# CD44 (CD44 antigen), Gallus gallus

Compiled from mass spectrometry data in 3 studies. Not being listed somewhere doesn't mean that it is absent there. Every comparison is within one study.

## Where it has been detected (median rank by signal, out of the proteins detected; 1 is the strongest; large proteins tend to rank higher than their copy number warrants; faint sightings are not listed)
- bursa of Fabricius (Gallus gallus with Reticuloendotheliosis virus)	#1700 of 5600 (1 study)
- DT40 cells	#2100 of 4100 (1 study)

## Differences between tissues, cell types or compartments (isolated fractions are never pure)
- migrasomes (collagen) vs cell body [Gallus gallus embryo cells]: 2.4× higher (n=3)